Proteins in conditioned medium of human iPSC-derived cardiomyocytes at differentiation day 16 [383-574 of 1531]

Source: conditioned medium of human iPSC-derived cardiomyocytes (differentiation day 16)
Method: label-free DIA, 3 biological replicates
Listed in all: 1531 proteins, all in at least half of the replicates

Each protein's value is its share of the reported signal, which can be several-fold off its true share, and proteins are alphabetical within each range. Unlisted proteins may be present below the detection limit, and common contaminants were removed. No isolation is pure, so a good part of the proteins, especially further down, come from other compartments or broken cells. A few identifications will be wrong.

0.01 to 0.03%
gene,protein name,known location
ABCF1,ATP-binding cassette sub-family F member 1,cytoplasm and nucleus
ACTN2,Alpha-actinin-2,cytoplasm and myofibril
ACTR1A,Alpha-centractin,cytoplasm and cytoskeleton
ACTR2,Actin-related protein 2,cytoplasm and cytoskeleton
ADAMTSL1,ADAMTS-like protein 1,secreted and extracellular space
ADGRL2,Adhesion G protein-coupled receptor L2,postsynaptic cell membrane
AFM,Afamin,secreted
AHCY,Adenosylhomocysteinase,cytoplasm and melanosome
AIMP1,Aminoacyl tRNA synthase complex-interacting multifunctional protein 1,nucleus and cytoplasm
ALDH1A1,Aldehyde dehydrogenase 1A1,cytoplasm and cytosol
ANGPT1,Angiopoietin-1,secreted
ANP32E,Acidic leucine-rich nuclear phosphoprotein 32 family member E,cytoplasm and nucleus
ANPEP,Aminopeptidase N,cell membrane
ARF5,ADP-ribosylation factor 5,Golgi and cytoplasm
ARPC5,Actin-related protein 2/3 complex subunit 5,cytoplasm and cytoskeleton
ASAH1,Acid ceramidase,lysosome and secreted
ATP6AP1,V-type proton ATPase subunit S1,endoplasmic reticulum and cytoplasmic vesicle
B2M,Beta-2-microglobulin,secreted and cell surface
B3GNT2,"N-acetyllactosaminide beta-1,3-N-acetylglucosaminyltransferase 2",Golgi
B4GALT1,"Beta-1,4-galactosyltransferase 1",Golgi and cell membrane
BMP5,Bone morphogenetic protein 5,secreted
BSG,Basigin,melanosome and cell membrane
BTD,Biotinidase,secreted and extracellular space
C1QBP,"Complement component 1 Q subcomponent-binding protein, mitochondrial",mitochondrion and nucleus
C2,Complement C2,secreted and cell surface
C3,Complement C3,secreted and cell surface
CALD1,Caldesmon,cytoplasm and cytoskeleton
CAPNS1,Calpain small subunit 1,cytoplasm and cell membrane
CCDC80,Coiled-coil domain-containing protein 80,secreted and extracellular space
CCT8,T-complex protein 1 subunit theta,cytoplasm and cytoskeleton
CD248,Endosialin,membrane
CDC37,Hsp90 co-chaperone Cdc37,cytoplasm
CDH11,Cadherin-11,cell membrane
CFH,Complement factor H,secreted
CHORDC1,Cysteine and histidine-rich domain-containing protein 1,
CIAPIN1,Anamorsin,cytoplasm and nucleus
CIRBP,Cold-inducible RNA-binding protein,nucleus and nucleoplasm
CKM,Creatine kinase M-type,cytoplasm
CMPK1,UMP-CMP kinase,nucleus and cytoplasm
COL11A1,Collagen alpha-1(XI) chain,secreted and extracellular space
COL11A2,Collagen alpha-2(XI) chain,secreted and extracellular space
COL9A1,Collagen alpha-1(IX) chain,secreted and extracellular space
COPE,Coatomer subunit epsilon,cytoplasm and Golgi
CP,Ceruloplasmin,secreted
CPA2,Carboxypeptidase A2,secreted
CPB2,Carboxypeptidase B2,secreted
CRYAB,Alpha-crystallin B chain,cytoplasm and nucleus
CRYZ,Quinone oxidoreductase,cytoplasm
CSRP1,Cysteine and glycine-rich protein 1,nucleus
CTSD,Cathepsin D,lysosome and melanosome
CTSL,Procathepsin L,lysosome and apical cell membrane
CZIB,CXXC motif containing zinc binding protein,
DNAJB9,DnaJ homolog subfamily B member 9,endoplasmic reticulum
DPYSL2,Dihydropyrimidinase-related protein 2,cytoplasm and cytosol
DPYSL3,Dihydropyrimidinase-related protein 3,cytoplasm and cell projection
EEF2,Elongation factor 2,cytoplasm and nucleus
EIF1AX,"Eukaryotic translation initiation factor 1A, X-chromosomal",cytoplasm
EIF2S2,Eukaryotic translation initiation factor 2 subunit 2,cytoplasm and cytosol
EIF4A2,Eukaryotic initiation factor 4A-II,
EIF4B,Eukaryotic translation initiation factor 4B,
ENO3,Beta-enolase,cytoplasm
ERP29,Endoplasmic reticulum resident protein 29,endoplasmic reticulum and melanosome
EXT2,Exostosin-2,Golgi and endoplasmic reticulum
FAM20B,Glycosaminoglycan xylosylkinase,Golgi
FGFR1,Fibroblast growth factor receptor 1,cell membrane and nucleus
FGFR2,Fibroblast growth factor receptor 2,cell membrane and Golgi
FGFR3,Fibroblast growth factor receptor 3,cell membrane and cytoplasmic vesicle
FHL2,Four and a half LIM domains protein 2,cytoplasm and nucleus
FKBP4,Peptidyl-prolyl cis-trans isomerase FKBP4,cytoplasm and cytosol
FLRT3,Leucine-rich repeat transmembrane protein FLRT3,cell membrane and presynaptic cell membrane
FST,Follistatin,secreted and nucleus
FTL,Ferritin light chain,cytoplasmic vesicle and autophagosome
GATM,"Glycine amidinotransferase, mitochondrial",mitochondrion and cytoplasm
GDF2,Growth/differentiation factor 2,secreted
GDI1,Rab GDP dissociation inhibitor alpha,cytoplasm and Golgi
GLRX3,Glutaredoxin-3,cytoplasm and cytosol
GMFB,Glia maturation factor beta,
GNB1,Guanine nucleotide-binding protein G(I)/G(S)/G(T) subunit beta-1,
GNPDA1,Glucosamine-6-phosphate deaminase 1,cytoplasm
GPC2,Glypican-2,cell membrane and secreted
GPC6,Glypican-6,cell membrane and secreted
GSTO1,Glutathione S-transferase omega-1,cytoplasm and cytosol
GSTP1,Glutathione S-transferase P,cytoplasm and mitochondrion
H2AZ1/H2AZ2,Histone H2A.Z,nucleus and chromosome
HEXA,Beta-hexosaminidase subunit alpha,lysosome
HMGN1,Non-histone chromosomal protein HMG-14,nucleus and cytoplasm
HNRNPA3,Heterogeneous nuclear ribonucleoprotein A3,nucleus
HNRNPAB,Heterogeneous nuclear ribonucleoprotein A/B,nucleus and cytoplasm
HNRNPDL,Heterogeneous nuclear ribonucleoprotein D-like,nucleus and cytoplasm
HNRNPH1,Heterogeneous nuclear ribonucleoprotein H,nucleus and nucleoplasm
HSP90B1,Endoplasmin,endoplasmic reticulum and sarcoplasmic reticulum lumen
HSPA4,Heat shock 70 kDa protein 4,cytoplasm
HSPE1,"10 kDa heat shock protein, mitochondrial",mitochondrion
IGF2R,Cation-independent mannose-6-phosphate receptor,Golgi and endosome membrane
ISLR,Immunoglobulin superfamily containing leucine-rich repeat protein,secreted
ITGB1,Integrin beta-1,cell membrane and cell projection
KCTD12,BTB/POZ domain-containing protein KCTD12,presynaptic cell membrane and postsynaptic cell membrane
KPNB1,Importin subunit beta-1,cytoplasm and nucleus
LDLR,Low-density lipoprotein receptor,cell membrane and membrane
LMAN2,Vesicular integral-membrane protein VIP36,endoplasmic reticulum and Golgi
LYZ,Lysozyme C,secreted
MAGOH/MAGOHB,Protein mago nashi homolog,nucleus and cytoplasm
MAMDC2,MAM domain-containing protein 2,secreted and extracellular space
MAP4,Microtubule-associated protein 4,cytoplasm and cytoskeleton
MARCKSL1,MARCKS-related protein,cytoplasm and cytoskeleton
MATR3,Matrin-3,nucleus
MCAM,Cell surface glycoprotein MUC18,membrane
MDH1,"Malate dehydrogenase, cytoplasmic",cytoplasm and cytosol
METRNL,Meteorin-like protein,secreted
MIA,Melanoma-derived growth regulatory protein,secreted
MYH9,Myosin-9,cytoplasm and cytoskeleton
MYL6,Myosin light polypeptide 6,
NAP1L4,Nucleosome assembly protein 1-like 4,nucleus and cytoplasm
NEO1,Neogenin,cell membrane
NEXN,Nexilin,cytoplasm and cytoskeleton
NGFR,Tumor necrosis factor receptor superfamily member 16,cell membrane and cytoplasm
NHERF1,Na(+)/H(+) exchange regulatory cofactor NHE-RF1,cytoplasm and apical cell membrane
NOMO3/NOMO1/NOMO2,BOS complex subunit NOMO3,endoplasmic reticulum
NPNT,Nephronectin,secreted and extracellular space
NSFL1C,NSFL1 cofactor p47,nucleus and Golgi
NUCB2,Nucleobindin-2,Golgi and membrane
NUDT3,Diphosphoinositol polyphosphate phosphohydrolase 1,cytoplasm and nucleus
NUDT5,ADP-sugar pyrophosphatase,nucleus
OAF,Out at first protein homolog,
OIT3,Oncoprotein-induced transcript 3 protein,nucleus
OS9,Protein OS-9,endoplasmic reticulum
PABPC1,Polyadenylate-binding protein 1,cytoplasm and stress granule
PAIP1,Polyadenylate-binding protein-interacting protein 1,cytoplasm
PCBD1,Pterin-4-alpha-carbinolamine dehydratase,cytoplasm and nucleus
PCBP2,Poly(rC)-binding protein 2,nucleus and cytoplasm
PCDH7,Protocadherin-7,cell membrane
PDAP1,28 kDa heat- and acid-stable phosphoprotein,
PDCD5,Programmed cell death protein 5,
PDIA4,Protein disulfide-isomerase A4,endoplasmic reticulum and melanosome
PDIA6,Protein disulfide-isomerase A6,endoplasmic reticulum and cell membrane
PFDN2,Prefoldin subunit 2,nucleus and cytoplasm
PGAM2,Phosphoglycerate mutase 2,
PGK1,Phosphoglycerate kinase 1,cytoplasm and cytosol
PPA1,Inorganic pyrophosphatase,cytoplasm
PPA2,"Inorganic pyrophosphatase 2, mitochondrial",mitochondrion
PPP1R14C,Protein phosphatase 1 regulatory subunit 14C,cytoplasm and membrane
PPP1R7,Protein phosphatase 1 regulatory subunit 7,nucleus
PRMT1,Protein arginine N-methyltransferase 1,nucleus and nucleoplasm
PRSS35,Inactive serine protease 35,secreted
PSMB3,Proteasome subunit beta type-3,cytoplasm and nucleus
PSME2,Proteasome activator complex subunit 2,
PTGES3,Prostaglandin E synthase 3,cytoplasm
PTPRF,Receptor-type tyrosine-protein phosphatase F,membrane
PTPRS,Receptor-type tyrosine-protein phosphatase S,cell membrane and cell projection
QDPR,Dihydropteridine reductase,
RAB11B,Ras-related protein Rab-11B,recycling endosome membrane and cytoplasmic vesicle
RACK1,Small ribosomal subunit protein RACK1,cell membrane and cytoplasm
RANBP1,Ran-specific GTPase-activating protein,
RAP1BL/RAP1B,Ras-related protein Rap-1b-like protein,cell membrane and cytoplasm
RBBP7,Histone-binding protein RBBP7,nucleus
RPL12,Large ribosomal subunit protein uL11,cytoplasm
RPS10,Small ribosomal subunit protein eS10,cytoplasm and nucleus
RPS12,Small ribosomal subunit protein eS12,cytoplasm and nucleus
RPS19,Small ribosomal subunit protein eS19,cytoplasm and nucleus
RPS7,Small ribosomal subunit protein eS7,cytoplasm and cytoskeleton
RPSA2/RPSA,Small ribosomal subunit protein uS2B,cell membrane and cytoplasm
RSU1,Ras suppressor protein 1,
S100A4,Protein S100-A4,secreted and nucleus
SAA4,Serum amyloid A-4 protein,secreted
SEMA3B,Semaphorin-3B,secreted and endoplasmic reticulum
SEMA3C,Semaphorin-3C,secreted
SERBP1,SERPINE1 mRNA-binding protein 1,cytoplasm and nucleus
SFPQ,"Splicing factor, proline- and glutamine-rich",nucleus and cytoplasm
SLC3A2,Amino acid transporter heavy chain SLC3A2,apical cell membrane and cell membrane
SMS,Spermine synthase,
SOD3,Extracellular superoxide dismutase [Cu-Zn],secreted and extracellular space
SORCS1,VPS10 domain-containing receptor SorCS1,membrane
SORT1,Sortilin,Golgi and endosome membrane
SRP9,Signal recognition particle 9 kDa protein,cytoplasm
SRPX,Sushi repeat-containing protein SRPX,cell surface
SRPX2,Sushi repeat-containing protein SRPX2,secreted and cytoplasm
STC2,Stanniocalcin-2,secreted
SUB1,Activated RNA polymerase II transcriptional coactivator p15,nucleus
TAGLN,Transgelin,cytoplasm
TBCA,Tubulin-specific chaperone A,cytoplasm and cytoskeleton
THBS4,Thrombospondin-4,endoplasmic reticulum and sarcoplasmic reticulum
TMPO,"Lamina-associated polypeptide 2, isoform alpha",nucleus and chromosome
UGP2,UTP--glucose-1-phosphate uridylyltransferase,cytoplasm
UNC5C,Netrin receptor UNC5C,cell membrane and cell surface
USP5,Ubiquitin carboxyl-terminal hydrolase 5,cytoplasm and stress granule
VAPA,Vesicle-associated membrane protein-associated protein A,endoplasmic reticulum and cell membrane
VASP,Vasodilator-stimulated phosphoprotein,cytoplasm and cytoskeleton
VBP1,Prefoldin subunit 3,cytoplasm and nucleus
VIL1,Villin-1,cytoplasm and cytoskeleton
WFIKKN1,"WAP, Kazal, immunoglobulin, Kunitz and NTR domain-containing protein 1",secreted
XRCC6,X-ray repair cross-complementing protein 6,nucleus and chromosome
ZNF207,BUB3-interacting and GLEBS motif-containing protein ZNF207,nucleus and chromosome